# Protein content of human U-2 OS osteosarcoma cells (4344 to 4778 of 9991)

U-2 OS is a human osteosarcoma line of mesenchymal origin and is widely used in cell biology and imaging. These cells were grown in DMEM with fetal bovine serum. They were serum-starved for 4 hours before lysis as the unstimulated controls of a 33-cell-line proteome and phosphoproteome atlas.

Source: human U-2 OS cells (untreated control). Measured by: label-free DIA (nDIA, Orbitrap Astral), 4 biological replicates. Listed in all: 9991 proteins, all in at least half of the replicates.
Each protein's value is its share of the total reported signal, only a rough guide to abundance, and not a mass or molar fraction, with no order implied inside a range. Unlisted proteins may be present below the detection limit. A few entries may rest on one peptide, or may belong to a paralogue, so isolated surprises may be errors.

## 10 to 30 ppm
Protein AAR2 homolog (AAR2)
ATP-binding cassette sub-family B member 10, mitochondrial (ABCB10)
Multidrug resistance-associated protein 1 (ABCC1)
Active breakpoint cluster region-related protein (ABR)
Isobutyryl-CoA dehydrogenase, mitochondrial (ACAD8)
Acyl-CoA-binding domain-containing protein 5 (ACBD5)
Acyl-CoA-binding domain-containing protein 6 (ACBD6)
Acyl-coenzyme A thioesterase 8 (ACOT8)
AF4/FMR2 family member 4 (AFF4)
ATPase family gene 2 protein homolog B (AFG2B)
N(4)-(beta-N-acetylglucosaminyl)-L-asparaginase (AGA)
Angiogenic factor with G patch and FHA domains 1 (AGGF1)
Type-1 angiotensin II receptor-associated protein (AGTRAP)
A-kinase anchor protein 13 (AKAP13)
A-kinase anchor protein 8-like (AKAP8L)
Aldo-keto reductase family 1 member B10 (AKR1B10)
RAC-alpha serine/threonine-protein kinase (AKT1)
Nuclear protein AMMECR1 (AMMECR1)
Anaphase-promoting complex subunit 10 (ANAPC10)
Ankyrin-2 (ANK2)
Ankyrin repeat and MYND domain-containing protein 2 (ANKMY2)
Anoctamin-6 (ANO6)
AP-1 complex subunit gamma-like 2 (AP1G2)
AP-1 complex subunit sigma-2 (AP1S2)
Amyloid beta precursor protein binding family B member 1 (APBB1)
DCC-interacting protein 13-beta (APPL2)
Cotranscriptional regulator ARB2A (ARB2A)
Rho GTPase-activating protein 12 (ARHGAP12)
Rho guanine nucleotide exchange factor 11 (ARHGEF11)
ADP-ribosylation factor-like protein 15 (ARL15)
Armadillo repeat-containing X-linked protein 2 (ARMCX2)
Beta-arrestin-2 (ARRB2)
Ankyrin repeat and SOCS box protein 3 (ASB3)
Histone chaperone ASF1A (ASF1A)
Probable bifunctional dTTP/UTP pyrophosphatase/methyltransferase protein (ASMTL)
Serine-protein kinase ATM (ATM)
V-type proton ATPase 116 kDa subunit a 1 (ATP6V0A1)
V-type proton ATPase subunit C 2 (ATP6V1C2)
ATP synthase mitochondrial F1 complex assembly factor 1 (ATPAF1)
ATP synthase mitochondrial F1 complex assembly factor 2 (ATPAF2)
Methylglutaconyl-CoA hydratase, mitochondrial (AUH)
Bcl-2 homologous antagonist/killer (BAK1)
Bromodomain adjacent to zinc finger domain protein 2A (BAZ2A)
Breast cancer anti-estrogen resistance protein 1 (BCAR1)
Bridging integrator 3 (BIN3)
Biorientation of chromosomes in cell division protein 1-like 1 (BOD1L1)
BolA-like protein 1 (BOLA1)
BLOC-1-related complex subunit 7 (BORCS7)
BRCA1-associated protein (BRAP)
Bromodomain-containing protein 3 (BRD3)
Bromodomain-containing protein 7 (BRD7)
Bromodomain and WD repeat-containing protein 1 (BRWD1)
Uncharacterized protein C1orf198 (C1orf198)
Uncharacterized protein C3orf38 (C3orf38)
UPF0598 protein C8orf82 (C8orf82)
Voltage-dependent calcium channel subunit alpha-2/delta-1 (CACNA2D1)
Calcium homeostasis modulator protein 5 (CALHM5)
Calpain-7 (CAPN7)
Caspase recruitment domain-containing protein 19 (CARD19)
F-actin-uncapping protein LRRC16A (CARMIL1)
Probable cysteine--tRNA ligase, mitochondrial (CARS2)
E3 ubiquitin-protein ligase Hakai (CBLL1)
E3 SUMO-protein ligase CBX4 (CBX4)
Chromobox protein homolog 8 (CBX8)
Coiled-coil and C2 domain-containing protein 1B (CC2D1B)
Coiled-coil domain-containing protein 137 (CCDC137)
Coiled-coil domain-containing protein 9 (CCDC9)
G2/mitotic-specific cyclin-B2 (CCNB2)
Copper chaperone for superoxide dismutase (CCS)
Lymphocyte function-associated antigen 3 (CD58)
CD82 antigen (CD82)
CD99 antigen-like protein 2 (CD99L2)
Serine/threonine-protein kinase MRCK alpha (CDC42BPA)
Cadherin-4 (CDH4)
CDP-diacylglycerol--inositol 3-phosphatidyltransferase (CDIPT)
Centromere protein X (CENPX)
Centrosomal protein of 44 kDa (CEP44)
Serine/threonine-protein kinase Chk1 (CHEK1)
Chitinase domain-containing protein 1 (CHID1)
Rab proteins geranylgeranyltransferase component A 1 (CHM)
Rab proteins geranylgeranyltransferase component A 2 (CHML)
Protein capicua homolog (CIC)
Claudin domain-containing protein 1 (CLDND1)
CCR4-NOT transcription complex subunit 6 (CNOT6)
Protein canopy homolog 3 (CNPY3)
Conserved oligomeric Golgi complex subunit 1 (COG1)
Conserved oligomeric Golgi complex subunit 2 (COG2)
Conserved oligomeric Golgi complex subunit 4 (COG4)
Conserved oligomeric Golgi complex subunit 8 (COG8)
COMM domain-containing protein 1 (COMMD1)
COMM domain-containing protein 3 (COMMD3)
COMM domain-containing protein 7 (COMMD7)
Atypical kinase COQ8B, mitochondrial (COQ8B)
Coronin-2A (CORO2A)
Cytochrome c oxidase subunit 6A1, mitochondrial (COX6A1)
Protein disulfide isomerase CRELD2 (CRELD2)
Very large A-kinase anchor protein (CRYBG3)
Carboxy-terminal domain RNA polymerase II polypeptide A small phosphatase 1 (CTDSP1)
CXXC-type zinc finger protein 1 (CXXC1)
Cytochrome b-245 chaperone 1 (CYBC1)
DDB1- and CUL4-associated factor 8 (DCAF8)
Discoidin, CUB and LCCL domain-containing protein 2 (DCBLD2)
Probable ATP-dependent RNA helicase DDX28 (DDX28)
ATP-dependent RNA helicase DDX55 (DDX55)
Peroxisomal 2,4-dienoyl-CoA reductase [(3E)-enoyl-CoA-producing] (DECR2)
Dehydrogenase/reductase SDR family member 7B (DHRS7B)
ATP-dependent RNA helicase DHX33 (DHX33)
Distal membrane-arm assembly complex protein 2 (DMAC2)
DnaJ homolog subfamily B member 5 (DNAJB5)
Protein DPCD (DPCD)
Dipeptidase 1 (DPEP1)
2-(3-amino-3-carboxypropyl)histidine synthase subunit 2 (DPH2)
Protein C-mannosyl-transferase DPY19L1 (DPY19L1)
Dihydropyrimidinase-related protein 5 (DPYSL5)
Sister chromatid cohesion protein DCC1 (DSCC1)
Probable E3 ubiquitin-protein ligase DTX3 (DTX3)
tRNA-dihydrouridine(47) synthase [NAD(P)(+)]-like (DUS3L)
Evolutionarily conserved signaling intermediate in Toll pathway, mitochondrial (ECSIT)
Selenocysteine-specific elongation factor (EEFSEC)
Eukaryotic translation initiation factor 1A, X-chromosomal (EIF1AX)
Eukaryotic translation initiation factor 4E type 2 (EIF4E2)
Elongator complex protein 4 (ELP4)
Elongator complex protein 5 (ELP5)
BRCA2-interacting transcriptional repressor EMSY (EMSY)
Band 4.1-like protein 1 (EPB41L1)
Ephrin type-B receptor 1 (EPHB1)
Ephrin type-B receptor 4 (EPHB4)
DNA excision repair protein ERCC-1 (ERCC1)
General transcription and DNA repair factor IIH helicase/translocase subunit XPB (ERCC3)
Exocyst complex component 6 (EXOC6)
Protein phosphatase EYA3 (EYA3)
Acyl-CoA (8-3)-desaturase (FADS1)
Protein FAM107B (FAM107B)
Constitutive coactivator of peroxisome proliferator-activated receptor gamma (FAM120B)
Fibrillin-2 (FBN2)
Four and a half LIM domains protein 3 (FHL3)
Protein FMC1 homolog (FMC1)
Formin-binding protein 1 (FNBP1)
Formin-binding protein 4 (FNBP4)
Fibronectin type III domain-containing protein 3B (FNDC3B)
FERM domain-containing protein 8 (FRMD8)
Cyclin-G-associated kinase (GAK)
Glutamyl-tRNA(Gln) amidotransferase subunit B, mitochondrial (GATB)
Ganglioside-induced differentiation-associated protein 1 (GDAP1)
Gem-associated protein 2 (GEMIN2)
ADP-ribosylation factor-binding protein GGA3 (GGA3)
GH3 domain-containing protein (GHDC)
PDZ domain-containing protein GIPC3 (GIPC3)
mRNA export factor GLE1 (GLE1)
Glutamine synthetase (GLUL)
Glucocorticoid modulatory element-binding protein 2 (GMEB2)
Guanine nucleotide-binding protein G(I)/G(S)/G(O) subunit gamma-10 (GNG10)
Golgin subfamily A member 7 (GOLGA7)
Glycerol-3-phosphate dehydrogenase 1-like protein (GPD1L)
Transmembrane glycoprotein NMB (GPNMB)
Golgi pH regulator A (GPR89A/GPR89B)
Beta-adrenergic receptor kinase 1 (GRK2)
Glutathione S-transferase C-terminal domain-containing protein (GSTCD)
Glutathione S-transferase theta-1 (GSTT1)
General transcription factor IIH subunit 2 (GTF2H2)
General transcription factor IIH subunit 4 (GTF2H4)
HAUS augmin-like complex subunit 4 (HAUS4)
Holocytochrome c-type synthase (HCCS)
HEAT repeat-containing protein 3 (HEATR3)
HEAT repeat-containing protein 5B (HEATR5B)
HEAT repeat-containing protein 6 (HEATR6)
E3 ubiquitin-protein ligase HECTD3 (HECTD3)
E3 ubiquitin-protein ligase HECW2 (HECW2)
Probable helicase with zinc finger domain (HELZ)
3'-5' exoribonuclease HELZ2 (HELZ2)
Huntingtin-interacting protein 1 (HIP1)
Protein HIRA (HIRA)
HLA class I histocompatibility antigen, B alpha chain (HLA-B)
Abasic site processing protein HMCES (HMCES)
High mobility group protein HMGI-C (HMGA2)
3-keto-steroid reductase/17-beta-hydroxysteroid dehydrogenase 7 (HSD17B7)
Gamma-interferon-inducible lysosomal thiol reductase (IFI30)
Insulin-like growth factor 1 receptor (IGF1R)
Insulin-like growth factor 2 mRNA-binding protein 3 (IGF2BP3)
Immunoglobulin superfamily member 8 (IGSF8)
Inhibitor of nuclear factor kappa-B kinase subunit beta (IKBKB)
INO80 complex subunit C (INO80C)
Inositol polyphosphate 4-phosphatase type II (INPP4B)
Integrator complex subunit 12 (INTS12)
Integrator complex subunit 5 (INTS5)
Integrator complex subunit 9 (INTS9)
Integrin alpha-7 (ITGA7)
Inositol 1,4,5-trisphosphate receptor-interacting protein (ITPRIP)
ER lumen protein-retaining receptor 1 (KDELR1)
Kinase D-interacting substrate of 220 kDa (KIDINS220)
Kinesin-like protein KIF1C (KIF1C)
Kin of IRRE-like protein 1 (KIRREL1)
Krueppel-like factor 13 (KLF13)
Histone-lysine N-methyltransferase 2A (KMT2A)
Lysine-rich nucleolar protein 1 (KNOP1)
EKC/KEOPS complex subunit LAGE3 (LAGE3)
Laminin subunit alpha-5 (LAMA5)
Laminin subunit gamma-2 (LAMC2)
Linker for activation of T-cells family member 2 (LAT2)
Leukocyte receptor cluster member 1 (LENG1)
Phospholysine phosphohistidine inorganic pyrophosphate phosphatase (LHPP)
LIM and senescent cell antigen-like-containing domain protein 2 (LIMS2)
Protein lin-28 homolog B (LIN28B)
Lipopolysaccharide-induced tumor necrosis factor-alpha factor (LITAF)
Lysosomal cobalamin transport escort protein LMBD1 (LMBRD1)
Lipopolysaccharide-responsive and beige-like anchor protein (LRBA)
DISP complex protein LRCH3 (LRCH3)
Low-density lipoprotein receptor-related protein 5 (LRP5)
Leucine-rich repeat-containing protein 42 (LRRC42)
LYR motif-containing protein 4 (LYRM4)
ADP-ribose glycohydrolase MACROD1 (MACROD1)
E3 ubiquitin-protein transferase MAEA (MAEA)
Melanoma-associated antigen 9 (MAGEA9)
Mannosyl-oligosaccharide 1,2-alpha-mannosidase IA (MAN1A1)
Dual specificity mitogen-activated protein kinase kinase 6 (MAP2K6)
Mitogen-activated protein kinase kinase kinase 2 (MAP3K2)
Mitogen-activated protein kinase kinase kinase 7 (MAP3K7)
MAP kinase-activated protein kinase 3 (MAPKAPK3)
Mediator of RNA polymerase II transcription subunit 13-like (MED13L)
Mediator of RNA polymerase II transcription subunit 14 (MED14)
Mediator of RNA polymerase II transcription subunit 18 (MED18)
Mediator of RNA polymerase II transcription subunit 4 (MED4)
N(6)-adenosine-methyltransferase non-catalytic subunit METTL14 (METTL14)
Ribosome assembly protein METTL17, mitochondrial (METTL17)
rRNA N(6)-adenosine-methyltransferase METTL5 (METTL5)
Melanoma inhibitory activity protein 2 (MIA2)
Calcium uptake protein 1, mitochondrial (MICU1)
GATOR2 complex protein MIOS (MIOS)
Corrinoid adenosyltransferase MMAB (MMAB)
M-phase phosphoprotein 8 (MPHOSPH8)
55 kDa erythrocyte membrane protein (MPP1)
MAGUK p55 subfamily member 2 (MPP2)
MAGUK p55 subfamily member 7 (MPP7)
MORF4 family-associated protein 1 (MRFAP1)
Large ribosomal subunit protein uL30m (MRPL30)
Small ribosomal subunit protein mS26 (MRPS26)
DNA mismatch repair protein Msh3 (MSH3)
NADH-ubiquinone oxidoreductase chain 3 (MT-ND3)
NADH-ubiquinone oxidoreductase chain 5 (MT-ND5)
Metastasis-associated protein MTA1 (MTA1)
Translation initiation factor IF-2, mitochondrial (MTIF2)
Methionine synthase (MTR)
Matrix remodeling-associated protein 8 (MXRA8)
Unconventional myosin-Id (MYO1D)
Unconventional myosin-Ie (MYO1E)
Mitotic-spindle organizing protein 2B (MZT2B)
N-alpha-acetyltransferase 20 (NAA20)
Condensin-2 complex subunit G2 (NCAPG2)
Neuronal calcium sensor 1 (NCS1)
NADH dehydrogenase [ubiquinone] 1 beta subcomplex subunit 5, mitochondrial (NDUFB5)
NADH dehydrogenase [ubiquinone] iron-sulfur protein 4, mitochondrial (NDUFS4)
Nucleolus and neural progenitor protein (NEPRO)
Nuclear factor 1 A-type (NFIA)
Nipped-B-like protein (NIPBL)
Nischarin (NISCH)
NF-kappa-B inhibitor-interacting Ras-like protein 2 (NKIRAS2)
Nucleoside diphosphate kinase, mitochondrial (NME4)
Nicotinamide/nicotinic acid mononucleotide adenylyltransferase 1 (NMNAT1)
Nucleolar protein 4-like (NOL4L)
Nucleolar protein 9 (NOP9)
Neurogenic locus notch homolog protein 2 (NOTCH2)
Nuclear receptor subfamily 2 group C member 2 (NR2C2)
Nuclear receptor 2C2-associated protein (NR2C2AP)
Glucocorticoid receptor (NR3C1)
Non-structural maintenance of chromosomes element 1 homolog (NSMCE1)
E3 SUMO-protein ligase NSE2 (NSMCE2)
7-methylguanosine phosphate-specific 5'-nucleotidase (NT5C3B)
5'-nucleotidase domain-containing protein 3 (NT5DC3)
Occludin (OCLN)
Oxysterol-binding protein-related protein 5 (OSBPL5)
OTU domain-containing protein 4 (OTUD4)
3-oxoacyl-[acyl-carrier-protein] synthase, mitochondrial (OXSM)
Protein PALS1 (PALS1)
Propionyl-CoA carboxylase beta chain, mitochondrial (PCCB)
Pre-mRNA cleavage complex 2 protein Pcf11 (PCF11)
Programmed cell death protein 2-like (PDCD2L)
Peptide deformylase, mitochondrial (PDF)
p53 and DNA damage-regulated protein 1 (PDRG1)
Peroxisomal biogenesis factor 3 (PEX3)
Phosphatase and actin regulator 4 (PHACTR4)
Polyhomeotic-like protein 2 (PHC2)
PHD finger protein 14 (PHF14)
Piezo-type mechanosensitive ion channel component 1 (PIEZO1)
GPI ethanolamine phosphate transferase 3, catalytic subunit (PIGO)
Phosphatidylinositol 4,5-bisphosphate 3-kinase catalytic subunit gamma isoform (PIK3CG)
Phospholipid phosphatase 2 (PLPP2)
Polyamine-modulated factor 1 (PMF1)
DNA polymerase epsilon subunit 4 (POLE4)
DNA-directed RNA polymerase II subunit RPB4 (POLR2D)
DNA-directed RNA polymerases I, II, and III subunit RPABC2 (POLR2F)
E3 ubiquitin-protein ligase PPP1R11 (PPP1R11)
Neurabin-1 (PPP1R9A)
Proline-rich protein PRCC (PRCC)
Protein kinase C delta type (PRKCD)
Serine/threonine-protein kinase D2 (PRKD2)
Phosphoribosyltransferase domain-containing protein 1 (PRTFDC1)
Proteasome subunit beta type-10 (PSMB10)
Prostaglandin reductase 3 (PTGR3)
Pseudouridylate synthase PUS7L (PUS7L)
Poliovirus receptor (PVR)
Sulfhydryl oxidase 1 (QSOX1)
Sulfhydryl oxidase 2 (QSOX2)
Queuine tRNA-ribosyltransferase accessory subunit 2 (QTRT2)
Putative Ras-related protein Rab-1C (RAB1C)
Ras-related protein Rab-31 (RAB31)
Rab5 GDP/GTP exchange factor (RABGEF1)
Ran-binding protein 9 (RANBP9)
Probable arginine--tRNA ligase, mitochondrial (RARS2)
E3 ubiquitin-protein ligase RBBP6 (RBBP6)
RNA-binding protein 38 (RBM38)
Man(5)GlcNAc(2)-PP-dolichol translocation protein RFT1 (RFT1)
RAD50-interacting protein 1 (RINT1)
Rho family-interacting cell polarization regulator 1 (RIPOR1)
E3 ubiquitin-protein ligase RNF126 (RNF126)
E3 ubiquitin-protein ligase RNF14 (RNF14)
E3 ubiquitin-protein ligase RNF25 (RNF25)
mRNA-capping enzyme (RNGTT)
Retrotransposon Gag-like protein 8A (RTL8A)
Protein RUFY3 (RUFY3)
Runt-related transcription factor 1 (RUNX1)
Retinoic acid receptor RXR-alpha (RXRA)
Protein S100-A2 (S100A2)
Sterile alpha motif domain-containing protein 1 (SAMD1)
Sterile alpha motif domain-containing protein 9 (SAMD9)
Sec1 family domain-containing protein 2 (SCFD2)
Secernin-2 (SCRN2)
Selenoprotein H (SELENOH)
Septin-5 (SEPTIN5)
Probable helicase senataxin (SETX)
Splicing factor, suppressor of white-apricot homolog (SFSWAP)
SH3 domain-binding protein 1 (SH3BP1)
Sharpin (SHARPIN)
SH3KBP1-binding protein 1 (SHKBP1)
E3 ubiquitin-protein ligase SHPRH (SHPRH)
Signal-induced proliferation-associated 1-like protein 1 (SIPA1L1)
Tyrosine-protein phosphatase non-receptor type substrate 1 (SIRPA)
NAD-dependent protein deacetylase sirtuin-1 (SIRT1)
Solute carrier family 12 member 5 (SLC12A5)
Peroxisomal membrane protein PMP34 (SLC25A17)
Mitochondrial thiamine pyrophosphate carrier (SLC25A19)
Sodium-coupled neutral amino acid symporter 1 (SLC38A1)
Zinc transporter ZIP10 (SLC39A10)
Zinc transporter SLC39A7 (SLC39A7)
SMC5-SMC6 complex localization factor protein 1 (SLF1)
Schlafen family member 5 (SLFN5)
Pre-mRNA-splicing factor SLU7 (SLU7)
Ribosome biogenesis protein SLX9 homolog (SLX9)
Mothers against decapentaplegic homolog 1 (SMAD1)
Histone-lysine N-methyltransferase SMYD3 (SMYD3)
Snurportin-1 (SNUPN)
Sorting nexin-11 (SNX11)
Sperm-associated antigen 1 (SPAG1)
Spastin (SPAST)
Spermatogenesis-associated protein 20 (SPATA20)
Protein spinster homolog 1 (SPNS1)
SPRY domain-containing protein 7 (SPRYD7)
Protein SPT2 homolog (SPTY2D1)
Serum response factor-binding protein 1 (SRFBP1)
Signal transducer and activator of transcription 4 (STAT4)
Signal transducer and activator of transcription 5A (STAT5A)
Serine/threonine-protein kinase 38-like (STK38L)
Spermatid perinuclear RNA-binding protein (STRBP)
Syntaxin-10 (STX10)
SURP and G-patch domain-containing protein 1 (SUGP1)
Surfeit locus protein 2 (SURF2)
Synergin gamma (SYNRG)
TGF-beta-activated kinase 1 and MAP3K7-binding protein 2 (TAB2)
Transcription initiation factor TFIID subunit 2 (TAF2)
Transcription initiation factor TFIID subunit 7 (TAF7)
Antigen peptide transporter 1 (TAP1)
TBC1 domain family member 10B (TBC1D10B)
TBC1 domain family member 2B (TBC1D2B)
Transcription factor 20 (TCF20)
Ribosome quality control complex subunit TCF25 (TCF25)
Metalloproteinase inhibitor 3 (TIMP3)
Transmembrane emp24 domain-containing protein 3 (TMED3)
Transmembrane protein 41A (TMEM41A)
Transmembrane and ubiquitin-like domain-containing protein 2 (TMUB2)
TNFAIP3-interacting protein 1 (TNIP1)
Trinucleotide repeat-containing gene 18 protein (TNRC18)
TOM1-like protein 2 (TOM1L2)
DNA topoisomerase 3-beta-1 (TOP3B)
Torsin-1A (TOR1A)
Torsin-1B (TOR1B)
TOX high mobility group box family member 3 (TOX3)
TNF receptor-associated factor 6 (TRAF6)
Trafficking protein particle complex subunit 2-like protein (TRAPPC2L)
Tripartite motif-containing protein 3 (TRIM3)
E3 ubiquitin-protein ligase TRIM47 (TRIM47)
Activating signal cointegrator 1 (TRIP4)
Triple QxxK/R motif-containing protein (TRIQK)
tRNA (adenine(58)-N(1))-methyltransferase catalytic subunit TRMT61A (TRMT61A)
Pseudouridylate synthase TRUB2, mitochondrial (TRUB2)
U5 small nuclear ribonucleoprotein TSSC4 (TSSC4)
Tetratricopeptide repeat protein 38 (TTC38)
Tubulin alpha-8 chain (TUBA8)
Gamma-tubulin complex component 4 (TUBGCP4)
Thioredoxin domain-containing protein 15 (TXNDC15)
Ubiquitin-associated protein 1 (UBAP1)
Ubiquitin-conjugating enzyme E2 D1 (UBE2D1)
Ubiquitin-conjugating enzyme E2 G1 (UBE2G1)
Ubiquitin-conjugating enzyme E2 H (UBE2H)
Ubiquitin/ISG15-conjugating enzyme E2 L6 (UBE2L6)
E3 ubiquitin-protein ligase UBR2 (UBR2)
Ubiquitin-conjugating enzyme E2 variant 3 (UEVLD)
Ubiquinol-cytochrome-c reductase complex assembly factor 3 (UQCC3)
Vesicle transport protein USE1 (USE1)
Ubiquitin carboxyl-terminal hydrolase 22 (USP22)
Ubiquitin carboxyl-terminal hydrolase 28 (USP28)
Ubiquitin carboxyl-terminal hydrolase 34 (USP34)
Vesicle-associated membrane protein 8 (VAMP8)
Synaptic vesicle membrane protein VAT-1 homolog-like (VAT1L)
Intermembrane lipid transfer protein VPS13A (VPS13A)
Vacuolar protein sorting-associated protein 51 homolog (VPS51)
Vesicle transport through interaction with t-SNAREs homolog 1A (VTI1A)
Wings apart-like protein homolog (WAPL)
WASH complex subunit 4 (WASHC4)
WD repeat-containing protein 13 (WDR13)
WD repeat-containing protein 44 (WDR44)
WD repeat-containing protein 81 (WDR81)
WD repeat-containing protein 91 (WDR91)
WAS/WASL-interacting protein family member 1 (WIPF1)
Protein Wiz (WIZ)
Pre-mRNA-splicing regulator WTAP (WTAP)
NEDD4-like E3 ubiquitin-protein ligase WWP1 (WWP1)
YEATS domain-containing protein 2 (YEATS2)
Splicing factor YJU2 (YJU2)
Zinc finger C3HC-type protein 1 (ZC3HC1)
Palmitoyltransferase ZDHHC7 (ZDHHC7)
mRNA decay activator protein ZFP36L1 (ZFP36L1)
Zinc finger FYVE domain-containing protein 16 (ZFYVE16)
Zinc finger protein 346 (ZNF346)
Zinc finger protein 579 (ZNF579)
Zinc finger protein 592 (ZNF592)
Zinc finger protein 593 (ZNF593)